**Rab33a small monomeric GTPase, Rattus norvegicus [D3ZCU8]**

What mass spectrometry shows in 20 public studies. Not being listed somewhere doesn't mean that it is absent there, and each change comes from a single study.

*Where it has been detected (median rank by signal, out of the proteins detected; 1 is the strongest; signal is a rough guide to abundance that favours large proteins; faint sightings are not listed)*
- cultured neuronal cells — no. 1600 of 6300 (1 study)
- cerebral cortex — no. 1800 of 3900 (1 study)
- oligodendrocyte precursor cells — no. 1800 of 3400 (1 study)
- medial amygdala — no. 2100 of 4500 (1 study)
- nucleus accumbens — no. 2500 of 5900 (2 studies, 2300 to 2800)
- hippocampus — no. 3000 of 6800 (4 studies, 1900 to 3300)
- cortical neurons — no. 2500 of 4700 (1 study)
- cerebellum molecular layer — no. 2700 of 5100 (1 study)
- medial prefrontal cortex — no. 2700 of 4500 (1 study)
- brain — no. 2700 of 3900 (3 studies, 1600 to 3200)
- frontal cortex — no. 3900 of 6700 (1 study)
- neurointermediate lobe of pituitary — no. 4200 of 7300 (2 studies)

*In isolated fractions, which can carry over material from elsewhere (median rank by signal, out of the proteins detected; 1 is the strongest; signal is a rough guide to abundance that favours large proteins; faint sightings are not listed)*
- brain, synaptic vesicles — no. 230 of 2300 (2 studies, 180 to 290)

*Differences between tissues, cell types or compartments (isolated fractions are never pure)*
- Rattus norvegicus brain | synaptic vesicle fraction vs synaptosome fraction | 23x higher (n=3)